## Macaca fascicularis GMPR2 (GMP reductase)

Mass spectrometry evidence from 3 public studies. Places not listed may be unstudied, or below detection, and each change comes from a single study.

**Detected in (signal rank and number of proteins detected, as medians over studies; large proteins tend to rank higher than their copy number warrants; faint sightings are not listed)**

spinal cord  #840 of 5200 (1 study)
liver  #1300 of 4300 (1 study)
cerebral cortex  #1500 of 5300 (1 study)

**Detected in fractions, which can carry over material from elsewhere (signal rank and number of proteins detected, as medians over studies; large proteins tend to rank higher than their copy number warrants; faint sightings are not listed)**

cerebral cortex, synaptosomes  #1700 of 7900 (1 study)